## Macaca fascicularis ACSS1 (Acetyl-coenzyme A synthetase)

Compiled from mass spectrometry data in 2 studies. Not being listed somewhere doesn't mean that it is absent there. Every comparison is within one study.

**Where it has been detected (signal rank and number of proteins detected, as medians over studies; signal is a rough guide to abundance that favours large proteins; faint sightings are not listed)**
* cerebral cortex [no. 2000 of 5300 (1 study)]
* spinal cord [no. 2000 of 5200 (1 study)]

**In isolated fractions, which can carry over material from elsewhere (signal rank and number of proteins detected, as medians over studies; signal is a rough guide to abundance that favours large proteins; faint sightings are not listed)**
* cerebral cortex, synaptosomes [no. 1800 of 7900 (1 study)]